**Rattus norvegicus ATP-binding cassette subfamily A member 9 (Abca9)**

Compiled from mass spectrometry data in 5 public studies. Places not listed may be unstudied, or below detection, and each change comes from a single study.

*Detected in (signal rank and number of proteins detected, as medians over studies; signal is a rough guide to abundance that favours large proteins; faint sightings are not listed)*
neurointermediate lobe of pituitary: #2400 of 7400 (2 studies, 2300 to 2500)
heart: #4500 of 6700 (1 study)

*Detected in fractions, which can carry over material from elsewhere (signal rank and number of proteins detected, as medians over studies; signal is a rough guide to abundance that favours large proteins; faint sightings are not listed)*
L6 myoblasts, membranes: #370 of 6200 (1 study)

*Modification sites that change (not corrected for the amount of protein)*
S818 phosphorylation (A0A0G2K3S4): differentiated rat L6 myotubes | hyperosmotic stress vs untreated | 2.3× lower (n=3)